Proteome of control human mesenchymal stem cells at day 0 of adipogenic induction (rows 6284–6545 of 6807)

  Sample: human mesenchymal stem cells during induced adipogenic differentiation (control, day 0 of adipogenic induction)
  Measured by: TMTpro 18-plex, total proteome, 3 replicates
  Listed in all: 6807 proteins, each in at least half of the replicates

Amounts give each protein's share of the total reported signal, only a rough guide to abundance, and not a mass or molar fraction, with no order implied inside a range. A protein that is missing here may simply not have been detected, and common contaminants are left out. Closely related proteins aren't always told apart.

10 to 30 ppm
  ACOT1 – Acyl-coenzyme A thioesterase 1 [Q86TX2]
  ANAPC2 – Anaphase-promoting complex subunit 2 [Q9UJX6]
  CCNA2 – Cyclin-A2 [P20248]
  DMGDH – Dimethylglycine dehydrogenase, mitochondrial [Q9UI17]
  EPHB4 – Ephrin type-B receptor 4 [P54760]
  GSTT2 – Glutathione S-transferase theta-2 [P0CG29]
  HKDC1 – Hexokinase HKDC1 [Q2TB90]
  INHBA – Inhibin beta A chain [P08476]
  JMY – Junction-mediating and -regulatory protein [Q8N9B5]
  KCTD18 – BTB/POZ domain-containing protein KCTD18 [Q6PI47]
  LHPP – Phospholysine phosphohistidine inorganic pyrophosphate phosphatase [Q9H008]
  LXN – Latexin [Q9BS40]
  MAPDA – N6-Methyl-AMP deaminase [Q6DHV7]
  ME3 – NADP-dependent malic enzyme, mitochondrial [Q16798]
  MED9 – Mediator of RNA polymerase II transcription subunit 9 [Q9NWA0]
  MTRES1 – Mitochondrial transcription rescue factor 1 [Q9P0P8]
  MYO1H – Unconventional myosin-Ih [Q8N1T3]
  N4BP2L2 – NEDD4-binding protein 2-like 2 [Q92802]
  NACC2 – Nucleus accumbens-associated protein 2 [Q96BF6]
  NCBP2AS2 – Protein NCBP2AS2 [Q69YL0]
  PCBP4 – Poly(rC)-binding protein 4 [P57723]
  PDP2 – [Pyruvate dehydrogenase [acetyl-transferring]]-phosphatase 2, mitochondrial [Q9P2J9]
  PKLR – Pyruvate kinase PKLR [P30613]
  PLCL2 – Inactive phospholipase C-like protein 2 [Q9UPR0]
  PRELID3B – PRELI domain containing protein 3B [Q9Y3B1]
  PRPS1L1 – Ribose-phosphate pyrophosphokinase 3 [P21108]
  RBBP9 – Serine hydrolase RBBP9 [O75884]
  RBM41 – RNA-binding protein 41 [Q96IZ5]
  RPAP2 – Putative RNA polymerase II subunit B1 CTD phosphatase RPAP2 [Q8IXW5]
  SPC24 – Kinetochore protein Spc24 [Q8NBT2]
  TBCK – TBC domain-containing protein kinase-like protein [Q8TEA7]
  TMEM167A – Protein kish-A [Q8TBQ9]
  TXNL4B – Thioredoxin-like protein 4B [Q9NX01]
  USP22 – Ubiquitin carboxyl-terminal hydrolase 22 [Q9UPT9]
  YOD1 – Ubiquitin thioesterase OTU1 [Q5VVQ6]
  ZDHHC2 – Palmitoyltransferase ZDHHC2 [Q9UIJ5]

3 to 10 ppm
  ABHD6 – Monoacylglycerol lipase ABHD6 [Q9BV23]
  ACSL5 – Long-chain-fatty-acid--CoA ligase 5 [Q9ULC5]
  ACTR8 – Actin-related protein 8 [Q9H981]
  ADAT1 – tRNA-specific adenosine deaminase 1 [Q9BUB4]
  AKT1S1 – Proline-rich AKT1 substrate 1 [Q96B36]
  AKT3 – RAC-gamma serine/threonine-protein kinase [Q9Y243]
  ALDH8A1 – 2-aminomuconic semialdehyde dehydrogenase [Q9H2A2]
  ALKBH7 – Alpha-ketoglutarate-dependent dioxygenase alkB homolog 7, mitochondrial [Q9BT30]
  AMIGO2 – Amphoterin-induced protein 2 [Q86SJ2]
  ANGPTL1 – Angiopoietin-related protein 1 [O95841]
  ARAP3 – Arf-GAP with Rho-GAP domain, ANK repeat and PH domain-containing protein 3 [Q8WWN8]
  ARG2 – Arginase-2, mitochondrial [P78540]
  ARPIN – Arpin [Q7Z6K5]
  ARSK – Arylsulfatase K [Q6UWY0]
  ASAP3 – Arf-GAP with SH3 domain, ANK repeat and PH domain-containing protein 3 [Q8TDY4]
  ASH1L – Histone-lysine N-methyltransferase ASH1L [Q9NR48]
  ATF3 – Cyclic AMP-dependent transcription factor ATF-3 [P18847]
  ATP10B – Phospholipid-transporting ATPase VB [O94823]
  ATP5MF – ATP synthase F(0) complex subunit f, mitochondrial [P56134]
  BRAT1 – Integrator complex assembly factor BRAT1 [Q6PJG6]
  BTN2A2 – Butyrophilin subfamily 2 member A2 [Q8WVV5]
  C6orf89 – Bombesin receptor-activated protein C6orf89 [Q6UWU4]
  CACHD1 – VWFA and cache domain-containing protein 1 [Q5VU97]
  CBL – E3 ubiquitin-protein ligase CBL [P22681]
  CBX4 – E3 SUMO-protein ligase CBX4 [O00257]
  CCDC57 – Coiled-coil domain-containing protein 57 [Q2TAC2]
  CCDC77 – Coiled-coil domain-containing protein 77 [Q9BR77]
  CCDC8 – Coiled-coil domain-containing protein 8 [Q9H0W5]
  CDK17 – Cyclin-dependent kinase 17 [Q00537]
  CDK20 – Cyclin-dependent kinase 20 [Q8IZL9]
  CDKN2AIPNL – CDKN2AIP N-terminal-like protein [Q96HQ2]
  CEP104 – Centrosomal protein of 104 kDa [O60308]
  CEP95 – Centrosomal protein of 95 kDa [Q96GE4]
  CHEK1 – Serine/threonine-protein kinase Chk1 [O14757]
  CHST11 – Carbohydrate sulfotransferase 11 [Q9NPF2]
  CIP2A – Protein CIP2A [Q8TCG1]
  CLCN6 – H(+)/Cl(-) exchange transporter 6 [P51797]
  CLIC6 – Chloride intracellular channel protein 6 [Q96NY7]
  CLTCL1 – Clathrin heavy chain 2 [P53675]
  CPNE8 – Copine-8 [Q86YQ8]
  CRAMP1 – Protein cramped-like [Q96RY5]
  CSNK1G2 – Casein kinase I isoform gamma-2 [P78368]
  CSNK1G3 – Casein kinase I isoform gamma-3 [Q9Y6M4]
  DCAF11 – DDB1- and CUL4-associated factor 11 [Q8TEB1]
  DENND4C – DENN domain-containing protein 4C [Q5VZ89]
  DGKQ – Diacylglycerol kinase theta [P52824]
  DNAJC9 – DnaJ homolog subfamily C member 9 [Q8WXX5]
  DPH5 – Diphthine methyl ester synthase [Q9H2P9]
  DTNB – Dystrobrevin beta [O60941]
  EGFL7 – Epidermal growth factor-like protein 7 [Q9UHF1]
  ELF2 – ETS-related transcription factor Elf-2 [Q15723]
  ENPP4 – Bis(5'-adenosyl)-triphosphatase ENPP4 [Q9Y6X5]
  ENSA – Alpha-endosulfine [O43768]
  ENTPD7 – Ectonucleoside triphosphate diphosphohydrolase 7 [Q9NQZ7]
  ENY2 – Transcription and mRNA export factor ENY2 [Q9NPA8]
  EVA1B – Protein eva-1 homolog B [Q9NVM1]
  FAM118B – Protein FAM118B [Q9BPY3]
  FAM13B – Protein FAM13B [Q9NYF5]
  FAM20C – Extracellular serine/threonine protein kinase FAM20C [Q8IXL6]
  FASTKD1 – FAST kinase domain-containing protein 1, mitochondrial [Q53R41]
  FAT3 – Protocadherin Fat 3 [Q8TDW7]
  FBXL4 – F-box/LRR-repeat protein 4 [Q9UKA2]
  FBXO6 – F-box only protein 6 [Q9NRD1]
  FBXW4 – F-box/WD repeat-containing protein 4 [P57775]
  FES – Tyrosine-protein kinase Fes/Fps [P07332]
  FIBP – Acidic fibroblast growth factor intracellular-binding protein [O43427]
  FICD – Protein adenylyltransferase FICD [Q9BVA6]
  FLCN – Folliculin [Q8NFG4]
  FOXRED2 – FAD-dependent oxidoreductase domain-containing protein 2 [Q8IWF2]
  GABARAPL1 – Gamma-aminobutyric acid receptor-associated protein-like 1 [Q9H0R8]
  GALNT13 – Polypeptide N-acetylgalactosaminyltransferase 13 [Q8IUC8]
  GALNT14 – Polypeptide N-acetylgalactosaminyltransferase 14 [Q96FL9]
  GAS1 – Growth arrest-specific protein 1 [P54826]
  GEM – GTP-binding protein GEM [P55040]
  GLI2 – Zinc finger protein GLI2 [P10070]
  GPRASP2 – G-protein coupled receptor-associated sorting protein 2 [Q96D09]
  GTF2IRD2B – General transcription factor II-I repeat domain-containing protein 2B [Q6EKJ0]
  HDAC10 – Polyamine deacetylase HDAC10 [Q969S8]
  HDAC6 – Protein deacetylase HDAC6 [Q9UBN7]
  HMGXB4 – HMG domain-containing protein 4 [Q9UGU5]
  IFT140 – Intraflagellar transport protein 140 homolog [Q96RY7]
  IMPACT – Protein IMPACT [Q9P2X3]
  ING3 – Inhibitor of growth protein 3 [Q9NXR8]
  INS-IGF2 – Insulin, isoform 2 [F8WCM5]
  INTS6L – Integrator complex subunit 6-like [Q5JSJ4]
  IQCJ-SCHIP1 – IQCJ-SCHIP1 readthrough transcript protein [B3KU38]
  ITFG1 – T-cell immunomodulatory protein [Q8TB96]
  KCT2 – Keratinocyte-associated transmembrane protein 2 [Q8NC54]
  KCTD17 – BTB/POZ domain-containing protein KCTD17 [Q8N5Z5]
  KDM1B – Lysine-specific histone demethylase 2 [Q8NB78]
  KDM4B – Lysine-specific demethylase 4B [O94953]
  KHDC4 – KH homology domain-containing protein 4 [Q7Z7F0]
  KHDRBS3 – KH domain-containing, RNA-binding, signal transduction-associated protein 3 [O75525]
  KIAA0930 – Uncharacterized protein KIAA0930 [Q6ICG6]
  KIF13A – Kinesin-like protein KIF13A [Q9H1H9]
  L3MBTL3 – Lethal(3)malignant brain tumor-like protein 3 [Q96JM7]
  LAMA3 – Laminin subunit alpha-3 [Q16787]
  LIMK1 – LIM domain kinase 1 [P53667]
  LRIG2 – Leucine-rich repeats and immunoglobulin-like domains protein 2 [O94898]
  LYRM2 – LYR motif-containing protein 2 [Q9NU23]
  MAGI1 – Membrane-associated guanylate kinase, WW and PDZ domain-containing protein 1 [Q96QZ7]
  MAN2A2 – Alpha-mannosidase 2x [P49641]
  MAP2K4 – Dual specificity mitogen-activated protein kinase kinase 4 [P45985]
  MAPK8IP3 – C-Jun-amino-terminal kinase-interacting protein 3 [Q9UPT6]
  MAPKAPK3 – MAP kinase-activated protein kinase 3 [Q16644]
  MCUB – Calcium uniporter regulatory subunit MCUb, mitochondrial [Q9NWR8]
  MED20 – Mediator of RNA polymerase II transcription subunit 20 [Q9H944]
  MED26 – Mediator of RNA polymerase II transcription subunit 26 [O95402]
  MED29 – Mediator of RNA polymerase II transcription subunit 29 [Q9NX70]
  MET – Hepatocyte growth factor receptor [P08581]
  METRNL – Meteorin-like protein [Q641Q3]
  METTL16 – RNA N(6)-adenosine-methyltransferase METTL16 [Q86W50]
  MEX3D – RNA-binding protein MEX3D [Q86XN8]
  Mgu – Uroporphyrinogen-III synthase [P10746]
  MIGA1 – Mitoguardin 1 [Q8NAN2]
  MIS18A – Protein Mis18-alpha [Q9NYP9]
  MLYCD – Malonyl-CoA decarboxylase, mitochondrial [O95822]
  MTERF1 – Transcription termination factor 1, mitochondrial [Q99551]
  MTM1 – Myotubularin [Q13496]
  MTMR12 – Myotubularin-related protein 12 [Q9C0I1]
  MVK – Mevalonate kinase [Q03426]
  MYH14 – Myosin-14 [Q7Z406]
  MYH8 – Myosin-8 [P13535]
  MYL9 – Myosin regulatory light polypeptide 9 [P24844]
  MYLK2 – Myosin light chain kinase 2, skeletal/cardiac muscle [Q9H1R3]
  MYO5C – Unconventional myosin-Vc [Q9NQX4]
  NAA30 – N-alpha-acetyltransferase 30 [Q147X3]
  NAPB – Beta-soluble NSF attachment protein [Q9H115]
  NFKBIE – NF-kappa-B inhibitor epsilon [O00221]
  NFYC – Nuclear transcription factor Y subunit gamma [Q13952]
  NIT1 – Deaminated glutathione amidase [Q86X76]
  NPDC1 – Neural proliferation differentiation and control protein 1 [Q9NQX5]
  NR2C1 – Nuclear receptor subfamily 2 group C member 1 [P13056]
  NSMAF – Protein FAN [Q92636]
  NUDT4B – Diphosphoinositol polyphosphate phosphohydrolase NUDT4B [A0A024RBG1]
  NUTF2 – Nuclear transport factor 2 [P61970]
  OSMR – Oncostatin-M-specific receptor subunit beta [Q99650]
  PAN2 – PAN2-PAN3 deadenylation complex catalytic subunit PAN2 [Q504Q3]
  PBX1 – Pre-B-cell leukemia transcription factor 1 [P40424]
  PCBP3 – Poly(rC)-binding protein 3 [P57721]
  PCDHGA9 – Protocadherin gamma-A9 [Q9Y5G4]
  PDPK2P – Putative 3-phosphoinositide-dependent protein kinase 2 [Q6A1A2]
  PEX10 – Peroxisome biogenesis factor 10 [O60683]
  PGAP6 – Post-GPI attachment to proteins factor 6 [Q9HCN3]
  PHF20L1 – PHD finger protein 20-like protein 1 [A8MW92]
  PID1 – PTB-containing, cubilin and LRP1-interacting protein [Q7Z2X4]
  PIGX – GPI alpha-1,4-mannosyltransferase I, stabilizing subunit [Q8TBF5]
  PIP4P2 – Type 2 phosphatidylinositol 4,5-bisphosphate 4-phosphatase [Q8N4L2]
  PLEKHG5 – Pleckstrin homology domain-containing family G member 5 [O94827]
  PLEKHM1 – Pleckstrin homology domain-containing family M member 1 [Q9Y4G2]
  PNKD – Probable thioesterase PNKD [Q8N490]
  PODN – Podocan [Q7Z5L7]
  POLR1F – DNA-directed RNA polymerase I subunit RPA43 [Q3B726]
  PPP2CB – Serine/threonine-protein phosphatase 2A catalytic subunit beta isoform [P62714]
  PPP2R1B – Serine/threonine-protein phosphatase 2A 65 kDa regulatory subunit A beta isoform [P30154]
  PPP2R2D – Serine/threonine-protein phosphatase 2A 55 kDa regulatory subunit B delta isoform [Q66LE6]
  PRAG1 – Inactive tyrosine-protein kinase PRAG1 [Q86YV5]
  PRKCE – Protein kinase C epsilon type [Q02156]
  PRKD2 – Serine/threonine-protein kinase D2 [Q9BZL6]
  PTPRF – Receptor-type tyrosine-protein phosphatase F [P10586]
  PYGO2 – Pygopus homolog 2 [Q9BRQ0]
  RAB4A – Ras-related protein Rab-4A [P20338]
  RAB6B – Ras-related protein Rab-6B [Q9NRW1]
  RABGAP1L – Rab GTPase-activating protein 1-like [Q5R372]
  RBMY1F – RNA-binding motif protein, Y chromosome, family 1 member F/J [Q15415]
  REL – Proto-oncogene c-Rel [Q04864]
  RER1 – Protein RER1 [O15258]
  RFXAP – Regulatory factor X-associated protein [O00287]
  RGN – Regucalcin [Q15493]
  RHOBTB3 – Rho-related BTB domain-containing protein 3 [O94955]
  RMI1 – RecQ-mediated genome instability protein 1 [Q9H9A7]
  RMND5A – E3 ubiquitin-protein transferase RMND5A [Q9H871]
  RUBCN – Run domain Beclin-1-interacting and cysteine-rich domain-containing protein [Q92622]
  RXRA – Retinoic acid receptor RXR-alpha [P19793]
  SCML2 – Sex comb on midleg-like protein 2 [Q9UQR0]
  SEC14L2 – SEC14-like protein 2 [O76054]
  SEPTIN8 – Septin-8 [Q92599]
  SLC16A6 – Monocarboxylate transporter 7 [O15403]
  SLC25A20 – Mitochondrial carnitine/acylcarnitine carrier protein [O43772]
  SNX29 – Sorting nexin-29 [Q8TEQ0]
  SPATA18 – Mitochondria-eating protein [Q8TC71]
  SPHK2 – Sphingosine kinase 2 [Q9NRA0]
  SPNS1 – Protein spinster homolog 1 [Q9H2V7]
  SPRY1 – Protein sprouty homolog 1 [O43609]
  SSH1 – Protein phosphatase Slingshot homolog 1 [Q8WYL5]
  STX10 – Syntaxin-10 [O60499]
  SUSD2 – Sushi domain-containing protein 2 [Q9UGT4]
  SZT2 – KICSTOR complex protein SZT2 [Q5T011]
  TBC1D22B – TBC1 domain family member 22B [Q9NU19]
  TCAF2 – TRPM8 channel-associated factor 2 [A6NFQ2]
  TCHP – Trichoplein keratin filament-binding protein [Q9BT92]
  TDP1 – Tyrosyl-DNA phosphodiesterase 1 [Q9NUW8]
  TFDP1 – Transcription factor Dp-1 [Q14186]
  THBS3 – Thrombospondin-3 [P49746]
  THEM4 – Acyl-coenzyme A thioesterase THEM4 [Q5T1C6]
  TK1 – Thymidine kinase, cytosolic [P04183]
  TMEM115 – Transmembrane protein 115 [Q12893]
  TNFRSF1B – Tumor necrosis factor receptor superfamily member 1B [P20333]
  TOP1MT – DNA topoisomerase I, mitochondrial [Q969P6]
  TRIM68 – E3 ubiquitin-protein ligase TRIM68 [Q6AZZ1]
  TRUB2 – Pseudouridylate synthase TRUB2, mitochondrial [O95900]
  TSPYL5 – Testis-specific Y-encoded-like protein 5 [Q86VY4]
  TTPAL – Alpha-tocopherol transfer protein-like [Q9BTX7]
  TWIST1 – Twist-related protein 1 [Q15672]
  UBE2Q1 – Ubiquitin-conjugating enzyme E2 Q1 [Q7Z7E8]
  USP34 – Ubiquitin carboxyl-terminal hydrolase 34 [Q70CQ2]
  USP46 – Ubiquitin carboxyl-terminal hydrolase 46 [P62068]
  VGLL4 – Transcription cofactor vestigial-like protein 4 [Q14135]
  VRK3 – Serine/threonine-protein kinase VRK3 [Q8IV63]
  WASHC3 – WASH complex subunit 3 [Q9Y3C0]
  WDFY3 – WD repeat and FYVE domain-containing protein 3 [Q8IZQ1]
  WDR45B – WD repeat domain phosphoinositide-interacting protein 3 [Q5MNZ6]
  WDR7 – WD repeat-containing protein 7 [Q9Y4E6]
  WWP2 – NEDD4-like E3 ubiquitin-protein ligase WWP2 [O00308]
  ZBTB2 – Zinc finger and BTB domain-containing protein 2 [Q8N680]
  ZBTB40 – Zinc finger and BTB domain-containing protein 40 [Q9NUA8]
  ZDHHC18 – Palmitoyltransferase ZDHHC18 [Q9NUE0]
  ZKSCAN7 – Zinc finger protein with KRAB and SCAN domains 7 [Q9P0L1]
  ZMYND11 – Zinc finger MYND domain-containing protein 11 [Q15326]
  ZNF23 – Zinc finger protein 23 [P17027]
  ZNF250 – Zinc finger protein 250 [P15622]
  ZNF254 – Zinc finger protein 254 [O75437]
  ZNF276 – Zinc finger protein 276 [Q8N554]
  ZNF593 – Zinc finger protein 593 [O00488]
  ZNF646 – Zinc finger protein 646 [O15015]
  ZNF679 – Zinc finger protein 679 [Q8IYX0]